## Protein content of sham-operated mouse spinal cord (rows 1–223 of 894)

Spinal cord tissue was taken from mice that underwent a sham operation, serving as the uninjured reference in a time-course study of spinal cord injury. Whole tissue was lysed in urea buffer, digested with trypsin and measured by label-free mass spectrometry.

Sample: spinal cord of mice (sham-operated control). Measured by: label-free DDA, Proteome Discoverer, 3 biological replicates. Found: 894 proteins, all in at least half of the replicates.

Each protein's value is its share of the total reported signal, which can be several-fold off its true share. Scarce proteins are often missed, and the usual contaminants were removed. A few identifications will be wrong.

| Rank | Gene | Name | Share (%) |
| --- | --- | --- | --- |
| 1 | Mbp | Myelin basic protein | 15 |
| 2 | Tuba1a | Tubulin alpha-1A chain | 3.8 |
| 3 | Nefm | Neurofilament medium polypeptide | 3.5 |
| 4 | Nefl | Neurofilament light polypeptide | 3.4 |
| 5 | Tubb4b | Tubulin beta-4B chain | 2.7 |
| 6 | Atp5f1b | ATP synthase F(1) complex catalytic subunit beta, mitochondrial | 2.7 |
| 7 | Actb | Actin, cytoplasmic 1 | 2.6 |
| 8 | Gfap | Glial fibrillary acidic protein | 2.6 |
| 9 | Atp1a2 | Sodium/potassium-transporting ATPase subunit alpha-2 | 2.5 |
| 10 | Atp5f1a | ATP synthase F(1) complex subunit alpha, mitochondrial | 2.2 |
| 11 | Ckb | Creatine kinase B-type | 2 |
| 12 | Gapdh | Glyceraldehyde-3-phosphate dehydrogenase | 2 |
| 13 | Mpz | Myelin protein P0 | 1.4 |
| 14 | Hbb-b1 | Hemoglobin subunit beta-1 | 1.4 |
| 15 | Hba | Hemoglobin subunit alpha | 1.4 |
| 16 | Dpysl2 | Dihydropyrimidinase-related protein 2 | 1.3 |
| 17 | Cnp | 2',3'-cyclic-nucleotide 3'-phosphodiesterase | 1.3 |
| 18 | Pkm | Pyruvate kinase PKM | 1.1 |
| 19 | Tuba4a | Tubulin alpha-4A chain | 1 |
| 20 | Eno1 | Alpha-enolase | 0.93 |
| 21 | Eno2 | Gamma-enolase | 0.92 |
| 22 | Plp1 | Myelin proteolipid protein | 0.91 |
| 23 | Tubb5 | Tubulin beta-5 chain | 0.9 |
| 24 | Mdh2 | Malate dehydrogenase, mitochondrial | 0.88 |
| 25 | Aco2 | Aconitate hydratase, mitochondrial | 0.87 |
| 26 | Stx1a | Syntaxin-1A | 0.87 |
| 27 | Hspa8 | Heat shock cognate 71 kDa protein | 0.87 |
| 28 | Nefh | Neurofilament heavy polypeptide | 0.82 |
| 29 | Ina | Alpha-internexin | 0.77 |
| 30 | Atp1a3 | Sodium/potassium-transporting ATPase subunit alpha-3 | 0.68 |
| 31 | Aldoa | Fructose-bisphosphate aldolase A | 0.64 |
| 32 | H2bc18 | Histone H2B type 2-B | 0.56 |
| 33 | Aldoc | Fructose-bisphosphate aldolase C | 0.55 |
| 34 | Ldhb | L-lactate dehydrogenase B chain | 0.54 |
| 35 | Glud1 | Glutamate dehydrogenase 1, mitochondrial | 0.53 |
| 36 | Hspd1 | 60 kDa heat shock protein, mitochondrial | 0.5 |
| 37 | Sptan1 | Spectrin alpha chain, non-erythrocytic 1 | 0.49 |
| 38 | Enpp6 | Glycerophosphocholine cholinephosphodiesterase ENPP6 | 0.48 |
| 39 | Tubb4a | Tubulin beta-4A chain | 0.47 |
| 40 | Ywhaz | 14-3-3 protein zeta/delta | 0.44 |
| 41 | Ppia | Peptidyl-prolyl cis-trans isomerase A | 0.44 |
| 42 | Atp6v1b2 | V-type proton ATPase subunit B, brain isoform | 0.44 |
| 43 | Tubb2a | Tubulin beta-2A chain | 0.44 |
| 44 | Prx | Periaxin | 0.43 |
| 45 | Pgk1 | Phosphoglycerate kinase 1 | 0.41 |
| 46 | Ckmt1 | Creatine kinase U-type, mitochondrial | 0.4 |
| 47 | Atp6v1a | V-type proton ATPase catalytic subunit A | 0.4 |
| 48 | Stxbp1 | Syntaxin-binding protein 1 | 0.39 |
| 49 | Tubb3 | Tubulin beta-3 chain | 0.39 |
| 50 | Alb | Albumin | 0.39 |
| 51 | Dnm1 | Dynamin-1 | 0.39 |
| 52 | Ywhag | 14-3-3 protein gamma | 0.38 |
| 53 | Cltc | Clathrin heavy chain 1 | 0.36 |
| 54 | Mdh1 | Malate dehydrogenase, cytoplasmic | 0.35 |
| 55 | Sptbn1 | Spectrin beta chain, non-erythrocytic 1 | 0.33 |
| 56 | Tpi1 | Triosephosphate isomerase | 0.31 |
| 57 | Prdx5 | Peroxiredoxin-5, mitochondrial | 0.31 |
| 58 | Hsp90ab1 | Heat shock protein HSP 90-beta | 0.29 |
| 59 | Hk1 | Hexokinase-1 | 0.29 |
| 60 | Atp1b1 | Sodium/potassium-transporting ATPase subunit beta-1 | 0.29 |
| 61 | Cfl1 | Cofilin-1 | 0.29 |
| 62 | Vim | Vimentin | 0.28 |
| 63 | Slc1a2 | Excitatory amino acid transporter 2 | 0.28 |
| 64 | H2ac20 | Histone H2A type 2-C | 0.26 |
| 65 | Uchl1 | Ubiquitin carboxyl-terminal hydrolase isozyme L1 | 0.26 |
| 66 | Eef1a1 | Elongation factor 1-alpha 1 | 0.26 |
| 67 | Tkt | Transketolase | 0.25 |
| 68 | Pgam1 | Phosphoglycerate mutase 1 | 0.25 |
| 69 | Got1 | Aspartate aminotransferase, cytoplasmic | 0.23 |
| 70 | Got2 | Aspartate aminotransferase, mitochondrial | 0.22 |
| 71 | Anxa5 | Annexin A5 | 0.22 |
| 72 | Nsf | Vesicle-fusing ATPase | 0.22 |
| 73 | Tubb6 | Tubulin beta-6 chain | 0.21 |
| 74 | Gnao1 | Guanine nucleotide-binding protein G(o) subunit alpha | 0.21 |
| 75 | Syn1 | Synapsin-1 | 0.19 |
| 76 | Ywhae | 14-3-3 protein epsilon | 0.19 |
| 77 | Plec | Plectin | 0.19 |
| 78 | Slc25a5 | ADP/ATP translocase 2 | 0.18 |
| 79 | H4c1 | Histone H4 | 0.18 |
| 80 | Gdi1 | Rab GDP dissociation inhibitor alpha | 0.18 |
| 81 | Uqcrc1 | Cytochrome b-c1 complex subunit 1, mitochondrial | 0.18 |
| 82 | Vdac1 | Non-selective voltage-gated ion channel VDAC1 | 0.17 |
| 83 | Kpnb1 | Importin subunit beta-1 | 0.17 |
| 84 | Map1b | Microtubule-associated protein 1B | 0.17 |
| 85 | Atp5f1c | ATP synthase F(1) complex subunit gamma, mitochondrial | 0.16 |
| 86 | Atp1a1 | Sodium/potassium-transporting ATPase subunit alpha-1 | 0.15 |
| 87 | Dync1h1 | Cytoplasmic dynein 1 heavy chain 1 | 0.15 |
| 88 | Pdhb | Pyruvate dehydrogenase E1 component subunit beta, mitochondrial | 0.15 |
| 89 | Cs | Citrate synthase, mitochondrial | 0.15 |
| 90 | Hspe1 | 10 kDa heat shock protein, mitochondrial | 0.15 |
| 91 | Cox4i1 | Cytochrome c oxidase subunit 4 isoform 1, mitochondrial | 0.14 |
| 92 | Sirt2 | NAD-dependent protein deacetylase sirtuin-2 | 0.14 |
| 93 | Vsnl1 | Visinin-like protein 1 | 0.14 |
| 94 | Tnr | Tenascin-R | 0.14 |
| 95 | Cntn1 | Contactin-1 | 0.14 |
| 96 | Fh | Fumarate hydratase, mitochondrial | 0.14 |
| 97 | Idh3a | Isocitrate dehydrogenase [NAD] subunit alpha, mitochondrial | 0.14 |
| 98 | Prdx1 | Peroxiredoxin-1 | 0.14 |
| 99 | Gstm1 | Glutathione S-transferase Mu 1 | 0.13 |
| 100 | Gpi | Glucose-6-phosphate isomerase | 0.13 |
| 101 | Glul | Glutamine synthetase | 0.13 |
| 102 | Ca2 | Carbonic anhydrase 2 | 0.13 |
| 103 | Acta1 | Actin, alpha skeletal muscle | 0.12 |
| 104 | Atp2b2 | Plasma membrane calcium-transporting ATPase 2 | 0.12 |
| 105 | Prph | Peripherin | 0.12 |
| 106 | Atp5pd | ATP synthase peripheral stalk subunit d, mitochondrial | 0.12 |
| 107 | Snap91 | Clathrin coat assembly protein AP180 | 0.12 |
| 108 | Dlat | Dihydrolipoyllysine-residue acetyltransferase component of pyruvate dehydrogenase complex, mitochondrial | 0.12 |
| 109 | Epb41l3 | Band 4.1-like protein 3 | 0.11 |
| 110 | Pebp1 | Phosphatidylethanolamine-binding protein 1 | 0.11 |
| 111 | Vcp | Transitional endoplasmic reticulum ATPase | 0.11 |
| 112 | Prdx2 | Peroxiredoxin-2 | 0.11 |
| 113 | H3-3a | Histone H3.3 | 0.11 |
| 114 | Map2 | Microtubule-associated protein 2 | 0.11 |
| 115 | Mog | Myelin-oligodendrocyte glycoprotein | 0.11 |
| 116 | Atp1b2 | Sodium/potassium-transporting ATPase subunit beta-2 | 0.11 |
| 117 | Stx1b | Syntaxin-1B | 0.11 |
| 118 | Hsp90aa1 | Heat shock protein HSP 90-alpha | 0.11 |
| 119 | Snap25 | Synaptosomal-associated protein 25 | 0.11 |
| 120 | Dld | Dihydrolipoyl dehydrogenase, mitochondrial | 0.1 |
| 121 | Pygb | Glycogen phosphorylase, brain form | 0.1 |
| 122 | Uba1 | Ubiquitin-like modifier-activating enzyme 1 | 0.1 |
| 123 | Mag | Myelin-associated glycoprotein | 0.1 |
| 124 | Dpysl3 | Dihydropyrimidinase-related protein 3 | 0.1 |
| 125 | Ncam1 | Neural cell adhesion molecule 1 | 0.1 |
| 126 | Sdha | Succinate dehydrogenase [ubiquinone] flavoprotein subunit, mitochondrial | 0.1 |
| 127 | Prdx6 | Peroxiredoxin-6 | 0.1 |
| 128 | Slc25a3 | Solute carrier family 25 member 3 | 0.099 |
| 129 | Uqcrc2 | Cytochrome b-c1 complex subunit 2, mitochondrial | 0.099 |
| 130 | Arf3 | ADP-ribosylation factor 3 | 0.096 |
| 131 | Vdac2 | Non-selective voltage-gated ion channel VDAC2 | 0.095 |
| 132 | Calm2 | Calmodulin-2 | 0.095 |
| 133 | Map1a | Microtubule-associated protein 1A | 0.092 |
| 134 | Pdha1 | Pyruvate dehydrogenase E1 component subunit alpha, somatic form, mitochondrial | 0.088 |
| 135 | H1-2 | Histone H1.2 | 0.086 |
| 136 | Gpd2 | Glycerol-3-phosphate dehydrogenase, mitochondrial | 0.086 |
| 137 | Map6 | Microtubule-associated protein 6 | 0.085 |
| 138 | Abat | 4-aminobutyrate aminotransferase, mitochondrial | 0.085 |
| 139 | Ndufs1 | NADH-ubiquinone oxidoreductase 75 kDa subunit, mitochondrial | 0.084 |
| 140 | Sod1 | Superoxide dismutase [Cu-Zn] | 0.084 |
| 141 | Hspa9 | Stress-70 protein, mitochondrial | 0.083 |
| 142 | Slc25a12 | Electrogenic aspartate/glutamate antiporter SLC25A12, mitochondrial | 0.082 |
| 143 | Pdia3 | Protein disulfide-isomerase A3 | 0.08 |
| 144 | Capg | Macrophage-capping protein | 0.08 |
| 145 | Arhgdia | Rho GDP-dissociation inhibitor 1 | 0.079 |
| 146 | Hnrnpa2b1 | Heterogeneous nuclear ribonucleoproteins A2/B1 | 0.079 |
| 147 | Atp5f1d | ATP synthase F(1) complex subunit delta, mitochondrial | 0.078 |
| 148 | Eef1d | Elongation factor 1-delta | 0.078 |
| 149 | Igsf8 | Immunoglobulin superfamily member 8 | 0.077 |
| 150 | Atp5pb | ATP synthase peripheral stalk subunit b, mitochondrial | 0.074 |
| 151 | Uqcrfs1 | Cytochrome b-c1 complex subunit Rieske, mitochondrial | 0.074 |
| 152 | Ywhaq | 14-3-3 protein theta | 0.074 |
| 153 | Bin1 | Myc box-dependent-interacting protein 1 | 0.073 |
| 154 | Slc6a11 | Sodium- and chloride-dependent GABA transporter 3 | 0.073 |
| 155 | Immt | MICOS complex subunit Mic60 | 0.072 |
| 156 | Ogdh | 2-oxoglutarate dehydrogenase complex component E1 | 0.072 |
| 157 | Anxa2 | Annexin A2 | 0.071 |
| 158 | Ap2a1 | AP-2 complex subunit alpha-1 | 0.071 |
| 159 | Mapt | Microtubule-associated protein tau | 0.07 |
| 160 | Hnrnpk | Heterogeneous nuclear ribonucleoprotein K | 0.07 |
| 161 | Sucla2 | Succinate--CoA ligase [ADP-forming] subunit beta, mitochondrial | 0.068 |
| 162 | Tppp3 | Tubulin polymerization-promoting protein family member 3 | 0.068 |
| 163 | Ndufa10 | NADH dehydrogenase [ubiquinone] 1 alpha subcomplex subunit 10, mitochondrial | 0.067 |
| 164 | Mtco2 | Cytochrome c oxidase subunit 2 | 0.066 |
| 165 | Thy1 | Thy-1 membrane glycoprotein | 0.065 |
| 166 | Tppp | Tubulin polymerization-promoting protein | 0.065 |
| 167 | Ptprz1 | Receptor-type tyrosine-protein phosphatase zeta | 0.065 |
| 168 | Sh3gl2 | Endophilin-A1 | 0.065 |
| 169 | Cox5a | Cytochrome c oxidase subunit 5A, mitochondrial | 0.064 |
| 170 | Acat1 | Acetyl-CoA acetyltransferase, mitochondrial | 0.064 |
| 171 | Rab10 | Ras-related protein Rab-10 | 0.064 |
| 172 | Tufm | Elongation factor Tu, mitochondrial | 0.063 |
| 173 | Acot7 | Cytosolic acyl coenzyme A thioester hydrolase | 0.063 |
| 174 | Ndufa9 | NADH dehydrogenase [ubiquinone] 1 alpha subcomplex subunit 9, mitochondrial | 0.062 |
| 175 | Park7 | Parkinson disease protein 7 homolog | 0.061 |
| 176 | Anxa6 | Annexin A6 | 0.06 |
| 177 | Snca | Alpha-synuclein | 0.06 |
| 178 | Atp5po | ATP synthase peripheral stalk subunit OSCP, mitochondrial | 0.059 |
| 179 | Ndrg2 | Protein NDRG2 | 0.059 |
| 180 | Psma1 | Proteasome subunit alpha type-1 | 0.059 |
| 181 | Cplx1 | Complexin-1 | 0.058 |
| 182 | Myl6 | Myosin light polypeptide 6 | 0.058 |
| 183 | Hadha | Trifunctional enzyme subunit alpha, mitochondrial | 0.057 |
| 184 | Rap1a | Ras-related protein Rap-1A | 0.057 |
| 185 | Vamp1 | Vesicle-associated membrane protein 1 | 0.057 |
| 186 | Hspa5 | Endoplasmic reticulum chaperone BiP | 0.056 |
| 187 | Qdpr | Dihydropteridine reductase | 0.056 |
| 188 | Sncb | Beta-synuclein | 0.056 |
| 189 | Cct2 | T-complex protein 1 subunit beta | 0.054 |
| 190 | Etfb | Electron transfer flavoprotein subunit beta | 0.053 |
| 191 | Hspa12a | Heat shock 70 kDa protein 12A | 0.053 |
| 192 | Camk2d | Calcium/calmodulin-dependent protein kinase type II subunit delta | 0.052 |
| 193 | Nfasc | Neurofascin | 0.052 |
| 194 | Eef2 | Elongation factor 2 | 0.052 |
| 195 | Ndufv1 | NADH dehydrogenase [ubiquinone] flavoprotein 1, mitochondrial | 0.051 |
| 196 | Ndufb10 | NADH dehydrogenase [ubiquinone] 1 beta subcomplex subunit 10 | 0.051 |
| 197 | Pfkm | ATP-dependent 6-phosphofructokinase, muscle type | 0.051 |
| 198 | Syn2 | Synapsin-2 | 0.051 |
| 199 | Rab3a | Ras-related protein Rab-3A | 0.051 |
| 200 | Eci1 | Enoyl-CoA delta isomerase 1, mitochondrial | 0.05 |
| 201 | Sod2 | Superoxide dismutase [Mn], mitochondrial | 0.05 |
| 202 | S100a9 | Protein S100-A9 | 0.05 |
| 203 | Atp6v1e1 | V-type proton ATPase subunit E 1 | 0.05 |
| 204 | Vcan | Versican core protein | 0.05 |
| 205 | Myh10 | Myosin-10 | 0.049 |
| 206 | Acly | ATP-citrate synthase | 0.049 |
| 207 | Pacsin1 | Protein kinase C and casein kinase substrate in neurons protein 1 | 0.049 |
| 208 | Esd | S-formylglutathione hydrolase | 0.049 |
| 209 | Stmn1 | Stathmin | 0.048 |
| 210 | Syt2 | Synaptotagmin-2 | 0.048 |
| 211 | Slc3a2 | Amino acid transporter heavy chain SLC3A2 | 0.048 |
| 212 | H1-0 | Histone H1.0 | 0.047 |
| 213 | Ywhab | 14-3-3 protein beta/alpha | 0.047 |
| 214 | Tagln3 | Transgelin-3 | 0.047 |
| 215 | Uqcrb | Cytochrome b-c1 complex subunit 7 | 0.046 |
| 216 | Hbb-b2 | Hemoglobin subunit beta-2 | 0.046 |
| 217 | Add1 | Alpha-adducin | 0.044 |
| 218 | Ndufa13 | NADH dehydrogenase [ubiquinone] 1 alpha subcomplex subunit 13 | 0.044 |
| 219 | Ywhah | 14-3-3 protein eta | 0.044 |
| 220 | Ahcyl2 | Putative adenosylhomocysteinase 3 | 0.044 |
| 221 | Pygm | Glycogen phosphorylase, muscle form | 0.043 |
| 222 | Cct5 | T-complex protein 1 subunit epsilon | 0.043 |
| 223 | Tubal3 | Tubulin alpha chain-like 3 | 0.043 |

Myelin basic protein leads the list, followed by tubulins and the neurofilament triplet, which fits white-matter-rich cord tissue full of myelinated axons. Myelin protein P0 and periaxin are peripheral (Schwann cell) myelin proteins and most likely come from nerve roots attached to the dissected cord. Hemoglobin chains and albumin reflect blood held in the tissue.